C10C5.3 (N-acyl-aliphatic-L-amino acid amidohydrolase), Caenorhabditis elegans [Q17898]

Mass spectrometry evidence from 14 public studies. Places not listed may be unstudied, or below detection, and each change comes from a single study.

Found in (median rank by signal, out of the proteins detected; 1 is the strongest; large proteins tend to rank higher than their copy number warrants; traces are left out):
  whole body — no. 1700 of 5100 (3 studies, 1500 to 1700)
  adult worm — no. 1200 of 2100 (1 study)
  whole animal — no. 2000 of 4700 (4 studies, 1300 to 2700)
  whole organism — no. 1800 of 3800 (5 studies, 1300 to 2400)
  young adult — no. 3100 of 5400 (1 study)

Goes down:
  adult day 10 vs adult day 1 [single whole adult Caenorhabditis elegans worms]: 2.1× (n=10)
  ufd-3 mutant vs wild type [whole Caenorhabditis elegans worms]: 2.3× (n=3)
  ncl-1 RNAi vs control RNAi at adult day 6 [whole adult Caenorhabditis elegans worms fed E. coli HT115]: 2× (n=5)
  ncl-1 RNAi vs control RNAi at adult day 12 [whole adult Caenorhabditis elegans worms fed E. coli HT115]: 1.8× (n=5)